## Metabolites identified by positive-mode LC-MS/MS across Earth Microbiome Project environmental samples

The Earth Microbiome Project assembled a standardized collection of several hundred microbial community samples from many habitats worldwide. These samples were extracted and analysed by reversed-phase liquid chromatography with tandem mass spectrometry in positive ion mode. Compounds were named by matching their fragment spectra against reference libraries, so only a fraction of the chemistry present can be named.

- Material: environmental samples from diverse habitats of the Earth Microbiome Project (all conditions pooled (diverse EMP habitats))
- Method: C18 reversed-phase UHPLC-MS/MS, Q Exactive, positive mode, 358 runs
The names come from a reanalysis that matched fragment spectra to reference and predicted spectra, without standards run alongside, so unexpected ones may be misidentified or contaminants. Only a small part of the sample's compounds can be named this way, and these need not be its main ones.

- Dihydroactinidiolide; found in 110 of 358 runs
- Loliolide; found in 110 of 358 runs
- Valylproline; found in 87 of 358 runs
- Tyrosyl-proline; found in 55 of 358 runs
- Coniferyl aldehyde; found in 52 of 358 runs
- Glutamic acid; found in 46 of 358 runs
- Asp-Phe; found in 44 of 358 runs
- Thr-Phe; found in 44 of 358 runs
- Glycyl-phenylalanine; found in 35 of 358 runs
- Riboflavin; found in 35 of 358 runs
- Arginine; found in 33 of 358 runs
- Syringic acid; found in 33 of 358 runs
- 3,4,5-Trimethoxyphenol; found in 32 of 358 runs
- Azelaic acid; found in 28 of 358 runs
- 10-Methoxy-10-oxodecanoic acid; found in 27 of 358 runs
- Pantothenic acid; found in 24 of 358 runs
- Serylphenylalanine; found in 24 of 358 runs
- 12-Ketolithocholic acid; found in 20 of 358 runs
- Asparaginyl-phenylalanine; found in 20 of 358 runs
- Sinapaldehyde; found in 20 of 358 runs
- Glycerophosphocholine; found in 19 of 358 runs
- Syringaldehyde; found in 18 of 358 runs

Two carotenoid breakdown products, loliolide and dihydroactinidiolide, are the most widely detected names, and several lignin-derived phenolics (coniferyl aldehyde, sinapaldehyde, syringaldehyde, syringic acid) point to plant material in many samples. Short dipeptides, many containing phenylalanine or proline, are common, and the bile acid 12-ketolithocholic acid likely comes from animal-associated samples. Because the list pools very different habitats, no single material is represented.